== Effect of L-arginine supplementation on the proteome of wild-type Escherichia coli BW25113 in M9 glucose ==

Wild-type E. coli BW25113 was grown in M9 glucose minimal medium with or without added L-arginine, and whole-cell proteomes were compared. Arginine acts as the co-repressor of ArgR, which then represses the genes for arginine synthesis and some for arginine uptake.

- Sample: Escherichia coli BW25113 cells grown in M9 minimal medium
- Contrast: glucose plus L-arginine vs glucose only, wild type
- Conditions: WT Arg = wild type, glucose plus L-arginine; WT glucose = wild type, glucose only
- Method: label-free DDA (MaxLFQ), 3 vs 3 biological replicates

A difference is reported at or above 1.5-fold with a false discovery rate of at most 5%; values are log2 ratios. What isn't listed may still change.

Of 1516 proteins compared, 3 were higher and 10 lower in “WT Arg” than in “WT glucose”.

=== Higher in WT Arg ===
gntT: +2.2, q=0.01; dps: +0.8, q=0.03; speB: +0.7, q=0.04.

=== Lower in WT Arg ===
argB: -8.3, q=2e-06; argI: -7.0, q=3e-05; argC: -5.4, q=3e-06; argF: -4.9, q=0.009; artJ: -4.0, q=2e-06; argH: -3.5, q=2e-06; argG: -3.0, q=4e-06; argD: -3.0, q=6e-05; argE: -2.3, q=0.0002; hisJ: -1.5, q=0.0005.

Most of the changes are falls in arginine biosynthesis enzymes (ArgB, ArgI, ArgC, ArgF, ArgH, ArgG, ArgD, ArgE) and in the arginine-binding protein ArtJ. Agmatinase (SpeB), which works on a route from arginine to putrescine, rises modestly.